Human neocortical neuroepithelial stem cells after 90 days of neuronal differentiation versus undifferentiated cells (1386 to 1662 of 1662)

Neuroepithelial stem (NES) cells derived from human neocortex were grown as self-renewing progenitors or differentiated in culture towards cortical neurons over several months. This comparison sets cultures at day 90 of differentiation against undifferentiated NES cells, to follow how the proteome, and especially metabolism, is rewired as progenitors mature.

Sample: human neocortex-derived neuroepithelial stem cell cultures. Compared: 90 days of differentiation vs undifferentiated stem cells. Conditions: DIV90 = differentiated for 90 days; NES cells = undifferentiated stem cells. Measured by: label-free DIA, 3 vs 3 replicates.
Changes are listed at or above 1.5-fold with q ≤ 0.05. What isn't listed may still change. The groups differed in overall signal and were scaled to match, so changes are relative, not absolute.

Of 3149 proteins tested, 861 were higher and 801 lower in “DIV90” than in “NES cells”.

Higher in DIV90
- PLGRKT (Plasminogen receptor (KT))	1.9×, 3/3 agree, q=0.01
- PHKB (Phosphorylase b kinase regulatory subunit beta)	1.9×, 3/3 agree, q=0.007
- PBXIP1 (Pre-B-cell leukemia transcription factor-interacting protein 1)	1.9×, 3/3 agree, q=0.002
- BCKDHB (2-oxoisovalerate dehydrogenase subunit beta, mitochondrial)	1.9×, 3/3 agree, q=0.006
- H2AC21 (Histone H2A type 2-B)	1.9×, 3/3 agree, q=0.02
- ANTXR1 (Anthrax toxin receptor 1)	1.9×, 3/3 agree, q=0.009
- ME2 (NAD-dependent malic enzyme, mitochondrial)	1.9×, 3/3 agree, q=0.0006
- ATP6V0D1 (V-type proton ATPase subunit d 1)	1.9×, 3/3 agree, q=0.0007
- KIF13B (Kinesin-like protein KIF13B)	1.9×, 3/3 agree, q=0.05
- RAB30 (Ras-related protein Rab-30)	1.9×, 3/3 agree, q=0.02
- HACD3 (Very-long-chain (3R)-3-hydroxyacyl-CoA dehydratase 3)	1.9×, 3/3 agree, q=0.004
- TUFM (Elongation factor Tu, mitochondrial)	1.9×, 3/3 agree, q=0.0005
- ATP5PD (ATP synthase peripheral stalk subunit d, mitochondrial)	1.9×, 3/3 agree, q=0.03
- SPTAN1 (Spectrin alpha chain, non-erythrocytic 1)	1.9×, 3/3 agree, q=0.0006
- VPS26C (Vacuolar protein sorting-associated protein 26C)	1.9×, 3/3 agree, q=0.006
- AP2A1 (AP-2 complex subunit alpha-1)	1.9×, 3/3 agree, q=0.006
- MARCHF5 (E3 ubiquitin-protein ligase MARCHF5)	1.9×, 3/3 agree, q=0.02
- MIA3 (Transport and Golgi organization protein 1 homolog)	1.9×, 3/3 agree, q=0.01
- HEATR5A (HEAT repeat-containing protein 5A)	1.9×, 3/3 agree, q=0.003
- WBP2 (WW domain-binding protein 2)	1.9×, 3/3 agree, q=0.003
- CTSD (Cathepsin D)	1.9×, 3/3 agree, q=0.01
- PLXNB2 (Plexin-B2)	1.9×, 3/3 agree, q=0.002
- ATP2A2 (Sarcoplasmic/endoplasmic reticulum calcium ATPase 2)	1.9×, 3/3 agree, q=0.002
- RAB2B (Ras-related protein Rab-2B)	1.9×, 3/3 agree, q=0.01
- PREX1 (Phosphatidylinositol 3,4,5-trisphosphate-dependent Rac exchanger 1 protein)	1.9×, 3/3 agree, q=0.01
- TM9SF1 (Transmembrane 9 superfamily member 1)	1.9×, 3/3 agree, q=0.002
- RAB4A (Ras-related protein Rab-4A)	1.9×, 3/3 agree, q=0.001
- CELF2 (CUGBP Elav-like family member 2)	1.9×, 3/3 agree, q=0.02
- MRPL23 (Large ribosomal subunit protein uL23m)	1.9×, 3/3 agree, q=0.008
- STOML2 (Stomatin-like protein 2, mitochondrial)	1.8×, 3/3 agree, q=0.001
- MYO6 (Unconventional myosin-VI)	1.8×, 3/3 agree, q=0.001
- ARMCX1 (Armadillo repeat-containing X-linked protein 1)	1.8×, 3/3 agree, q=0.02
- MYO18A (Unconventional myosin-XVIIIa)	1.8×, 3/3 agree, q=0.03
- TMT1A (Thiol S-methyltransferase TMT1A)	1.8×, 3/3 agree, q=0.002
- STX4 (Syntaxin-4)	1.8×, 3/3 agree, q=0.001
- CNPY4 (Protein canopy homolog 4)	1.8×, 3/3 agree, q=0.03
- HSPA9 (Stress-70 protein, mitochondrial)	1.8×, 3/3 agree, q=0.002
- HSPD1 (60 kDa heat shock protein, mitochondrial)	1.8×, 3/3 agree, q=0.004
- GPHN (Gephyrin)	1.8×, 3/3 agree, q=0.001
- AHCYL1 (S-adenosylhomocysteine hydrolase-like protein 1)	1.8×, 3/3 agree, q=0.02
- DNAJA3 (DnaJ homolog subfamily A member 3, mitochondrial)	1.8×, 3/3 agree, q=0.01
- GSR (Glutathione reductase, mitochondrial)	1.8×, 3/3 agree, q=0.002
- IMPA1 (Inositol monophosphatase 1)	1.8×, 3/3 agree, q=0.003
- MLEC (Malectin)	1.8×, 3/3 agree, q=0.002
- MRPL2 (Large ribosomal subunit protein uL2m)	1.8×, 3/3 agree, q=0.006
- GNB1 (Guanine nucleotide-binding protein G(I)/G(S)/G(T) subunit beta-1)	1.8×, 3/3 agree, q=0.001
- RBMXL1 (RNA binding motif protein, X-linked-like-1)	1.8×, 3/3 agree, q=0.04
- NQO2 (Ribosyldihydronicotinamide dehydrogenase [quinone])	1.8×, 3/3 agree, q=0.003
- RAB7A (Ras-related protein Rab-7a)	1.8×, 3/3 agree, q=0.003
- SORD (Sorbitol dehydrogenase)	1.8×, 3/3 agree, q=0.007
- RAB14 (Ras-related protein Rab-14)	1.8×, 3/3 agree, q=0.05
- TIMM44 (Mitochondrial import inner membrane translocase subunit TIM44)	1.8×, 3/3 agree, q=0.02
- TUBGCP3 (Gamma-tubulin complex component 3)	1.8×, 3/3 agree, q=0.01
- MPDZ (Multiple PDZ domain protein)	1.8×, 3/3 agree, q=0.003
- MATR3 (Matrin-3)	1.8×, 3/3 agree, q=0.02
- TBC1D17 (TBC1 domain family member 17)	1.8×, 3/3 agree, q=0.001
- NSF (Vesicle-fusing ATPase)	1.8×, 3/3 agree, q=0.002
- MRPL37 (Large ribosomal subunit protein mL37)	1.7×, 3/3 agree, q=0.005
- PPM1B (Protein phosphatase 1B)	1.7×, 3/3 agree, q=0.01
- VTA1 (Vacuolar protein sorting-associated protein VTA1 homolog)	1.7×, 3/3 agree, q=0.04
- AK2 (Adenylate kinase 2, mitochondrial)	1.7×, 3/3 agree, q=0.02
- SPARCL1 (SPARC-like protein 1)	1.7×, 3/3 agree, q=0.008
- ATG7 (Ubiquitin-like modifier-activating enzyme ATG7)	1.7×, 3/3 agree, q=0.02
- DYNC1H1 (Cytoplasmic dynein 1 heavy chain 1)	1.7×, 3/3 agree, q=0.002
- MAPK1 (Mitogen-activated protein kinase 1)	1.7×, 3/3 agree, q=0.001
- NENF (Neudesin)	1.7×, 3/3 agree, q=0.003
- PFN2 (Profilin-2)	1.7×, 3/3 agree, q=0.003
- CHMP2A (Charged multivesicular body protein 2a)	1.7×, 3/3 agree, q=0.02
- PIP4K2B (Phosphatidylinositol 5-phosphate 4-kinase type-2 beta)	1.7×, 3/3 agree, q=0.01
- GLYR1 (Cytokine-like nuclear factor N-PAC)	1.7×, 3/3 agree, q=0.02
- WDR47 (WD repeat-containing protein 47)	1.7×, 3/3 agree, q=0.02
- OXCT1 (Succinyl-CoA:3-ketoacid coenzyme A transferase 1, mitochondrial)	1.7×, 3/3 agree, q=0.003
- CRYZ (Quinone oxidoreductase)	1.7×, 3/3 agree, q=0.002
- HADH (Hydroxyacyl-coenzyme A dehydrogenase, mitochondrial)	1.7×, 3/3 agree, q=0.002
- MDP1 (Magnesium-dependent phosphatase 1)	1.7×, 3/3 agree, q=0.04
- MYCBP2 (E3 ubiquitin-protein ligase MYCBP2)	1.7×, 3/3 agree, q=0.02
- VPS45 (Vacuolar protein sorting-associated protein 45)	1.7×, 3/3 agree, q=0.05
- PALS1 (Protein PALS1)	1.7×, 3/3 agree, q=0.04
- VPS16 (Vacuolar protein sorting-associated protein 16 homolog)	1.7×, 3/3 agree, q=0.003
- HNRNPR (Heterogeneous nuclear ribonucleoprotein R)	1.7×, 3/3 agree, q=0.008
- HGS (Hepatocyte growth factor-regulated tyrosine kinase substrate)	1.7×, 3/3 agree, q=0.02
- AGL (Glycogen debranching enzyme)	1.7×, 3/3 agree, q=0.02
- NCKAP1 (Nck-associated protein 1)	1.7×, 3/3 agree, q=0.0008
- SPTBN1 (Spectrin beta chain, non-erythrocytic 1)	1.7×, 3/3 agree, q=0.02
- TOMM70 (Mitochondrial import receptor subunit TOM70)	1.7×, 3/3 agree, q=0.002
- FUBP3 (Far upstream element-binding protein 3)	1.7×, 3/3 agree, q=0.005
- DBNL (Drebrin-like protein)	1.7×, 3/3 agree, q=0.008
- ECHDC1 (Ethylmalonyl-CoA decarboxylase)	1.7×, 3/3 agree, q=0.004
- ATP6V1A (V-type proton ATPase catalytic subunit A)	1.7×, 3/3 agree, q=0.005
- GGCX (Vitamin K-dependent gamma-carboxylase)	1.7×, 3/3 agree, q=0.02
- OCIAD1 (OCIA domain-containing protein 1)	1.7×, 3/3 agree, q=0.003
- DOCK1 (Dedicator of cytokinesis protein 1)	1.7×, 3/3 agree, q=0.007
- RALA (Ras-related protein Ral-A)	1.7×, 2/2 agree, q=0.03
- PGLS (6-phosphogluconolactonase)	1.7×, 3/3 agree, q=0.005
- LANCL1 (Glutathione S-transferase LANCL1)	1.7×, 3/3 agree, q=0.005
- WDR44 (WD repeat-containing protein 44)	1.7×, 3/3 agree, q=0.005
- COX5A (Cytochrome c oxidase subunit 5A, mitochondrial)	1.7×, 3/3 agree, q=0.03
- UQCRC2 (Cytochrome b-c1 complex subunit 2, mitochondrial)	1.7×, 3/3 agree, q=0.001
- CCNYL1 (Cyclin-Y-like protein 1)	1.7×, 3/3 agree, q=0.03
- NDUFB3 (NADH dehydrogenase [ubiquinone] 1 beta subcomplex subunit 3)	1.7×, 3/3 agree, q=0.01
- EIPR1 (EARP and GARP complex-interacting protein 1)	1.7×, 3/3 agree, q=0.005
- AKR1B1 (Aldo-keto reductase family 1 member B1)	1.6×, 3/3 agree, q=0.002
- AP2S1 (AP-2 complex subunit sigma)	1.6×, 3/3 agree, q=0.002
- PDE12 (2',5'-phosphodiesterase 12)	1.6×, 3/3 agree, q=0.002
- RAB4B (Ras-related protein Rab-4B)	1.6×, 3/3 agree, q=0.01
- LAP3 (Cytosol aminopeptidase)	1.6×, 3/3 agree, q=0.02
- DNAJB6 (DnaJ homolog subfamily B member 6)	1.6×, 3/3 agree, q=0.002
- CRMP1 (Dihydropyrimidinase-related protein 1)	1.6×, 3/3 agree, q=0.008
- ST13 (Hsc70-interacting protein)	1.6×, 3/3 agree, q=0.002
- ILVBL (2-hydroxyacyl-CoA lyase 2)	1.6×, 3/3 agree, q=0.01
- PHB2 (Prohibitin-2)	1.6×, 3/3 agree, q=0.004
- MRPS18B (Small ribosomal subunit protein mS40)	1.6×, 3/3 agree, q=0.003
- MACROH2A1 (Core histone macro-H2A.1)	1.6×, 3/3 agree, q=0.01
- MRPL27 (Large ribosomal subunit protein bL27m)	1.6×, 3/3 agree, q=0.008
- ARL2 (ADP-ribosylation factor-like protein 2)	1.6×, 3/3 agree, q=0.005
- HSD17B10 (3-hydroxyacyl-CoA dehydrogenase type-2)	1.6×, 3/3 agree, q=0.002
- SCP2 (Sterol carrier protein 2)	1.6×, 3/3 agree, q=0.01
- CHID1 (Chitinase domain-containing protein 1)	1.6×, 3/3 agree, q=0.02
- CAT (Catalase)	1.6×, 3/3 agree, q=0.009
- CADM1 (Cell adhesion molecule 1)	1.6×, 3/3 agree, q=0.05
- SERPINB1 (Leukocyte elastase inhibitor)	1.6×, 3/3 agree, q=0.008
- SLC25A1 (Tricarboxylate transport protein, mitochondrial)	1.6×, 3/3 agree, q=0.004
- POR (NADPH--cytochrome P450 reductase)	1.6×, 3/3 agree, q=0.002
- ARHGAP35 (Rho GTPase-activating protein 35)	1.6×, 3/3 agree, q=0.05
- MRPS30 (Large ribosomal subunit protein mL65)	1.6×, 3/3 agree, q=0.01
- FAM98B (Protein FAM98B)	1.6×, 3/3 agree, q=0.005
- DNAJC10 (DnaJ homolog subfamily C member 10)	1.6×, 3/3 agree, q=0.009
- CUL4B (Cullin-4B)	1.6×, 3/3 agree, q=0.01
- SYNJ2BP (Synaptojanin-2-binding protein)	1.6×, 3/3 agree, q=0.02
- RO60 (RNA-binding protein RO60)	1.6×, 3/3 agree, q=0.005
- ANKMY2 (Ankyrin repeat and MYND domain-containing protein 2)	1.6×, 3/3 agree, q=0.04
- TMED7 (Transmembrane emp24 domain-containing protein 7)	1.6×, 3/3 agree, q=0.01
- MRPS22 (Small ribosomal subunit protein mS22)	1.6×, 3/3 agree, q=0.004
- SKIC2 (Superkiller complex protein 2)	1.6×, 3/3 agree, q=0.03
- MRPS31 (Small ribosomal subunit protein mS31)	1.6×, 3/3 agree, q=0.02
- GDI1 (Rab GDP dissociation inhibitor alpha)	1.6×, 3/3 agree, q=0.002
- UQCRC1 (Cytochrome b-c1 complex subunit 1, mitochondrial)	1.6×, 3/3 agree, q=0.009
- PDCD6 (Programmed cell death protein 6)	1.6×, 3/3 agree, q=0.004
- DLD (Dihydrolipoyl dehydrogenase, mitochondrial)	1.6×, 3/3 agree, q=0.006
- HSPA1B (Heat shock 70 kDa protein 1B)	1.6×, 3/3 agree, q=0.01
- TIMM50 (Mitochondrial import inner membrane translocase subunit TIM50)	1.5×, 3/3 agree, q=0.01
- XPNPEP1 (Xaa-Pro aminopeptidase 1)	1.5×, 3/3 agree, q=0.01
- VAPB (Vesicle-associated membrane protein-associated protein B/C)	1.5×, 3/3 agree, q=0.04
- ABCD3 (ATP-binding cassette sub-family D member 3)	1.5×, 3/3 agree, q=0.007
- GNAS (Guanine nucleotide-binding protein G(s) subunit alpha isoforms XLas)	1.5×, 3/3 agree, q=0.007
- STAMBP (STAM-binding protein)	1.5×, 3/3 agree, q=0.007
- GLT8D1 (Glycosyltransferase 8 domain-containing protein 1)	1.5×, 3/3 agree, q=0.02
- SNX3 (Sorting nexin-3)	1.5×, 3/3 agree, q=0.02
- PRXL2A (Peroxiredoxin-like 2A)	1.5×, 3/3 agree, q=0.006
- EXOC5 (Exocyst complex component 5)	1.5×, 3/3 agree, q=0.006
- FLNB (Filamin-B)	1.5×, 3/3 agree, q=0.04
- CPPED1 (Serine/threonine-protein phosphatase CPPED1)	1.5×, 3/3 agree, q=0.007
- Mgu (Uroporphyrinogen-III synthase)	1.5×, 3/3 agree, q=0.02
- GNB2 (Guanine nucleotide-binding protein G(I)/G(S)/G(T) subunit beta-2)	1.5×, 3/3 agree, q=0.004
- MYH15 (Myosin-15)	1.5×, 3/3 agree, q=0.01
- SNX27 (Sorting nexin-27)	1.5×, 3/3 agree, q=0.004
- SLC25A24 (Mitochondrial adenyl nucleotide antiporter SLC25A24)	1.5×, 3/3 agree, q=0.007
- MTAP (S-methyl-5'-thioadenosine phosphorylase)	1.5×, 3/3 agree, q=0.02
- ITSN1 (Intersectin-1)	1.5×, 3/3 agree, q=0.007
- PTCD3 (Small ribosomal subunit protein mS39)	1.5×, 3/3 agree, q=0.01
- CLPB (Mitochondrial disaggregase)	1.5×, 3/3 agree, q=0.01
- SUN1 (SUN domain-containing protein 1)	1.5×, 3/3 agree, q=0.02
- ATP6AP1 (V-type proton ATPase subunit S1)	1.5×, 3/3 agree, q=0.02
- EML3 (Echinoderm microtubule-associated protein-like 3)	1.5×, 3/3 agree, q=0.05
- NDUFA8 (NADH dehydrogenase [ubiquinone] 1 alpha subcomplex subunit 8)	1.5×, 3/3 agree, q=0.008
- STRBP (Spermatid perinuclear RNA-binding protein)	1.5×, 3/3 agree, q=0.02
- SPARC (SPARC)	1.5×, 3/3 agree, q=0.009
- KIF2A (Kinesin-like protein KIF2A)	1.5×, 3/3 agree, q=0.01

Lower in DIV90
- CCT5 (T-complex protein 1 subunit epsilon)	1.7×, 3/3 agree, q=0.003
- MTHFD1 (C-1-tetrahydrofolate synthase, cytoplasmic)	1.7×, 3/3 agree, q=0.001
- RPL5 (Large ribosomal subunit protein uL18)	1.7×, 3/3 agree, q=0.006
- AKT1 (RAC-alpha serine/threonine-protein kinase)	1.7×, 3/3 agree, q=0.03
- CLASP1 (CLIP-associating protein 1)	1.7×, 3/3 agree, q=0.006
- LARS1 (Leucine--tRNA ligase, cytoplasmic)	1.7×, 3/3 agree, q=0.001
- SRSF6 (Serine/arginine-rich splicing factor 6)	1.7×, 3/3 agree, q=0.002
- PPA1 (Inorganic pyrophosphatase)	1.7×, 3/3 agree, q=0.006
- LSM2 (U6 snRNA-associated Sm-like protein LSm2)	1.6×, 3/3 agree, q=0.003
- HSP90AB3P (Putative heat shock protein HSP 90-beta-3)	1.6×, 3/3 agree, q=0.01
- LRRC40 (Leucine-rich repeat-containing protein 40)	1.6×, 3/3 agree, q=0.05
- CHD4 (Chromodomain-helicase-DNA-binding protein 4)	1.6×, 3/3 agree, q=0.002
- RPL27A (Large ribosomal subunit protein uL15)	1.6×, 3/3 agree, q=0.002
- RBBP7 (Histone-binding protein RBBP7)	1.6×, 3/3 agree, q=0.02
- UBAP2L (Ubiquitin-associated protein 2-like)	1.6×, 3/3 agree, q=0.02
- FTSJ3 (pre-rRNA 2'-O-ribose RNA methyltransferase FTSJ3)	1.6×, 3/3 agree, q=0.04
- TBCC (Tubulin-specific chaperone C)	1.6×, 3/3 agree, q=0.03
- FLOT2 (Flotillin-2)	1.6×, 3/3 agree, q=0.005
- DBN1 (Drebrin)	1.6×, 3/3 agree, q=0.005
- CDK11A (Cyclin-dependent kinase 11A)	1.6×, 3/3 agree, q=0.003
- RPL9 (Large ribosomal subunit protein uL6)	1.6×, 3/3 agree, q=0.007
- SND1 (Staphylococcal nuclease domain-containing protein 1)	1.6×, 3/3 agree, q=0.002
- NCBP1 (Nuclear cap-binding protein subunit 1)	1.6×, 3/3 agree, q=0.004
- RBM12 (RNA-binding protein 12)	1.6×, 3/3 agree, q=0.01
- HABP4 (Intracellular hyaluronan-binding protein 4)	1.6×, 3/3 agree, q=0.03
- IGF2BP3 (Insulin-like growth factor 2 mRNA-binding protein 3)	1.6×, 3/3 agree, q=0.01
- HDLBP (Vigilin)	1.6×, 3/3 agree, q=0.001
- NUP93 (Nuclear pore complex protein Nup93)	1.6×, 3/3 agree, q=0.002
- TACC1 (Transforming acidic coiled-coil-containing protein 1)	1.6×, 3/3 agree, q=0.02
- HNRNPD (Heterogeneous nuclear ribonucleoprotein D0)	1.6×, 3/3 agree, q=0.009
- CDC37 (Hsp90 co-chaperone Cdc37)	1.6×, 3/3 agree, q=0.01
- SNRNP70 (U1 small nuclear ribonucleoprotein 70 kDa)	1.6×, 3/3 agree, q=0.003
- FNBP1L (Formin-binding protein 1-like)	1.6×, 3/3 agree, q=0.03
- SYNCRIP (Heterogeneous nuclear ribonucleoprotein Q)	1.6×, 3/3 agree, q=0.005
- ENAH (Protein enabled homolog)	1.6×, 3/3 agree, q=0.01
- MPDU1 (Mannose-P-dolichol utilization defect 1 protein)	1.6×, 3/3 agree, q=0.03
- TRAPPC3 (Trafficking protein particle complex subunit 3)	1.6×, 3/3 agree, q=0.02
- RPL36 (Large ribosomal subunit protein eL36)	1.6×, 3/3 agree, q=0.01
- SPTLC1 (Serine palmitoyltransferase 1)	1.6×, 3/3 agree, q=0.01
- SCYL1 (N-terminal kinase-like protein)	1.6×, 3/3 agree, q=0.03
- TFRC (Transferrin receptor protein 1)	1.6×, 3/3 agree, q=0.006
- HNRNPCL2 (Heterogeneous nuclear ribonucleoprotein C-like 2)	1.6×, 3/3 agree, q=0.01
- RBM8A (RNA-binding protein 8A)	1.6×, 3/3 agree, q=0.006
- SET (Protein SET)	1.6×, 3/3 agree, q=0.002
- RDX (Radixin)	1.6×, 3/3 agree, q=0.008
- SF3B4 (Splicing factor 3B subunit 4)	1.6×, 3/3 agree, q=0.03
- FUBP1 (Far upstream element-binding protein 1)	1.6×, 3/3 agree, q=0.008
- CCT7 (T-complex protein 1 subunit eta)	1.6×, 3/3 agree, q=0.006
- DDX42 (ATP-dependent RNA helicase DDX42)	1.6×, 3/3 agree, q=0.005
- DNAJC7 (DnaJ homolog subfamily C member 7)	1.6×, 3/3 agree, q=0.002
- ARCN1 (Coatomer subunit delta)	1.6×, 3/3 agree, q=0.007
- SUGP2 (SURP and G-patch domain-containing protein 2)	1.6×, 3/3 agree, q=0.04
- CPSF6 (Cleavage and polyadenylation specificity factor subunit 6)	1.6×, 3/3 agree, q=0.02
- CYB5B (Cytochrome b5 type B)	1.6×, 3/3 agree, q=0.01
- MRPL45 (Large ribosomal subunit protein mL45)	1.6×, 3/3 agree, q=0.04
- MRE11 (Double-strand break repair protein MRE11)	1.6×, 3/3 agree, q=0.05
- EIF3M (Eukaryotic translation initiation factor 3 subunit M)	1.6×, 3/3 agree, q=0.02
- TNC (Tenascin)	1.6×, 3/3 agree, q=0.05
- GSTO1 (Glutathione S-transferase omega-1)	1.6×, 3/3 agree, q=0.003
- CPNE1 (Copine-1)	1.6×, 3/3 agree, q=0.005
- PABPC1 (Polyadenylate-binding protein 1)	1.6×, 3/3 agree, q=0.05
- CCT6B (T-complex protein 1 subunit zeta-2)	1.6×, 3/3 agree, q=0.002
- CFAP20 (Cilia- and flagella-associated protein 20)	1.6×, 3/3 agree, q=0.02
- RPA1 (Replication protein A 70 kDa DNA-binding subunit)	1.6×, 3/3 agree, q=0.03
- KPNB1 (Importin subunit beta-1)	1.6×, 3/3 agree, q=0.004
- TCP1 (T-complex protein 1 subunit alpha)	1.6×, 3/3 agree, q=0.002
- GCA (Grancalcin)	1.6×, 3/3 agree, q=0.04
- ARPC4 (Actin-related protein 2/3 complex subunit 4)	1.6×, 3/3 agree, q=0.007
- YARS1 (Tyrosine--tRNA ligase, cytoplasmic)	1.6×, 3/3 agree, q=0.008
- NEDD4 (E3 ubiquitin-protein ligase NEDD4)	1.6×, 3/3 agree, q=0.02
- CDC73 (Parafibromin)	1.6×, 3/3 agree, q=0.01
- SUB1 (Activated RNA polymerase II transcriptional coactivator p15)	1.6×, 3/3 agree, q=0.01
- CARS1 (Cysteine--tRNA ligase, cytoplasmic)	1.6×, 3/3 agree, q=0.02
- COPB2 (Coatomer subunit beta')	1.6×, 3/3 agree, q=0.003
- INPPL1 (Phosphatidylinositol 3,4,5-trisphosphate 5-phosphatase 2)	1.6×, 3/3 agree, q=0.02
- RAB3GAP1 (Rab3 GTPase-activating protein catalytic subunit)	1.6×, 3/3 agree, q=0.01
- P4HA1 (Prolyl 4-hydroxylase subunit alpha-1)	1.6×, 3/3 agree, q=0.01
- PTK7 (Inactive tyrosine-protein kinase 7)	1.5×, 3/3 agree, q=0.003
- YWHAB (14-3-3 protein beta/alpha)	1.5×, 3/3 agree, q=0.02
- UBQLN2 (Ubiquilin-2)	1.5×, 3/3 agree, q=0.01
- SLK (STE20-like serine/threonine-protein kinase)	1.5×, 3/3 agree, q=0.03
- THRAP3 (Thyroid hormone receptor-associated protein 3)	1.5×, 3/3 agree, q=0.006
- NUP107 (Nuclear pore complex protein Nup107)	1.5×, 3/3 agree, q=0.01
- GTF2I (General transcription factor II-I)	1.5×, 3/3 agree, q=0.002
- SRP68 (Signal recognition particle subunit SRP68)	1.5×, 3/3 agree, q=0.003
- ERO1A (ERO1-like protein alpha)	1.5×, 3/3 agree, q=0.01
- L3HYPDH (Trans-3-hydroxy-L-proline dehydratase)	1.5×, 3/3 agree, q=0.01
- MPST (3-mercaptopyruvate sulfurtransferase)	1.5×, 3/3 agree, q=0.008
- TNPO1 (Transportin-1)	1.5×, 3/3 agree, q=0.005
- NCOA5 (Nuclear receptor coactivator 5)	1.5×, 3/3 agree, q=0.03
- FKBP3 (Peptidyl-prolyl cis-trans isomerase FKBP3)	1.5×, 3/3 agree, q=0.02
- RPS13 (Small ribosomal subunit protein uS15)	1.5×, 3/3 agree, q=0.007
- SSR1 (Translocon-associated protein subunit alpha)	1.5×, 3/3 agree, q=0.03
- PSMD5 (26S proteasome non-ATPase regulatory subunit 5)	1.5×, 3/3 agree, q=0.03
- PLIN3 (Perilipin-3)	1.5×, 3/3 agree, q=0.005
- NCL (Nucleolin)	1.5×, 3/3 agree, q=0.003
- LMAN1 (Protein ERGIC-53)	1.5×, 3/3 agree, q=0.02
- DPP3 (Dipeptidyl peptidase 3)	1.5×, 3/3 agree, q=0.01
- SMCHD1 (Structural maintenance of chromosomes flexible hinge domain-containing protein 1)	1.5×, 3/3 agree, q=0.04
- ANP32A (Acidic leucine-rich nuclear phosphoprotein 32 family member A)	1.5×, 3/3 agree, q=0.01
- GTF2F2 (General transcription factor IIF subunit 2)	1.5×, 3/3 agree, q=0.02
- AKT3 (RAC-gamma serine/threonine-protein kinase)	1.5×, 3/3 agree, q=0.003
- SLC3A2 (Amino acid transporter heavy chain SLC3A2)	1.5×, 3/3 agree, q=0.005
- ALCAM (CD166 antigen)	1.5×, 3/3 agree, q=0.02
- TSG101 (Tumor susceptibility gene 101 protein)	1.5×, 3/3 agree, q=0.03
- TBCE (Tubulin-specific chaperone E)	1.5×, 3/3 agree, q=0.04
- KHDRBS3 (KH domain-containing, RNA-binding, signal transduction-associated protein 3)	1.5×, 3/3 agree, q=0.04
- ENO1 (Alpha-enolase)	1.5×, 3/3 agree, q=0.02
- CCT2 (T-complex protein 1 subunit beta)	1.5×, 3/3 agree, q=0.04